LACC3 – Multi-copper oxidase superfamily, Pleurotus ostreatus

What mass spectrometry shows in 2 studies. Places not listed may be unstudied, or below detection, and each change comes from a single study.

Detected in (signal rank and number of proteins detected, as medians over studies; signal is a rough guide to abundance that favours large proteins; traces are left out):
- cultured cells; rank 410 of 3900 (1 study)

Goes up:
- xylose only vs glucose only as carbon source — Pleurotus ostreatus mycelium grown in submerged culture — 3.2-fold (n=2)
- 70% glucose/30% xylose vs glucose only as carbon source — Pleurotus ostreatus mycelium grown in submerged culture — 1.6-fold (n=2)